# tal Probable transaldolase, Clostridioides difficile

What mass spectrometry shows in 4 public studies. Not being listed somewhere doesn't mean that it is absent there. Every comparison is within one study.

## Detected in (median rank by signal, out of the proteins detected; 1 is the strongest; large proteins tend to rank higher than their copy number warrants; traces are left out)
  cultured cells: no. 160 of 1600 (3 studies, 110 to 250)
  cultured cells (Clostridioides difficile with Agathobacter rectalis): no. 270 of 1700 (1 study)

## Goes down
  spores of Clostridioides difficile 630 vs vegetative cells of Clostridioides difficile 630 grown in culture | spores vs vegetative cells | 3.4× (n=3)